Kelch-like protein 7 (Klhl7), Rattus norvegicus

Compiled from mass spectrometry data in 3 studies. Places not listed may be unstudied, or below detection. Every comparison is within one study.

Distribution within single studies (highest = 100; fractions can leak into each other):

- fractions of INS-1E cells: nucleus 100, membranes 13, whole 9, cytoplasm 8

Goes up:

- iE-DAP (24 h) vs untreated [rat alveolar macrophage NR8383 cells]: quantified only in iE-DAP (n=4)

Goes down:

- thapsigargin 200 nM (4 h) vs untreated [rat INS-1E insulinoma cells]: 2-fold (n=2)
- thapsigargin 200 nM (16 h) vs untreated [rat INS-1E insulinoma cells]: 2.3-fold (n=2)
- thapsigargin 200 nM (24 h) vs untreated [rat INS-1E insulinoma cells]: 2.5-fold (n=2)

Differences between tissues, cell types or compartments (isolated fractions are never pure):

- nucleus vs total lysate [Rattus norvegicus INS-1E cells]: 11-fold higher (n=3)